== thymidine phosphorylase (deoA), Salmonella enterica ==

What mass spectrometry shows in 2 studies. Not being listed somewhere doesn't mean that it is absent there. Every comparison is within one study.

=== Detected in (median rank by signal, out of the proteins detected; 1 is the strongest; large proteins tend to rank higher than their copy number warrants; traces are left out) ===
  cultured cells; no. 660 of 1600 (2 studies, 400 to 920)

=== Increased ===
  1 mM 3-methylindole vs mock [Salmonella enterica serovar Typhimurium SL1344 cultures grown in LB 0.3 M NaCl for 4 h]: 1.3× (n=4)
  1 mM 7-methylindole vs mock [Salmonella enterica serovar Typhimurium SL1344 cultures grown in LB 0.3 M NaCl for 4 h]: 1.4× (n=4)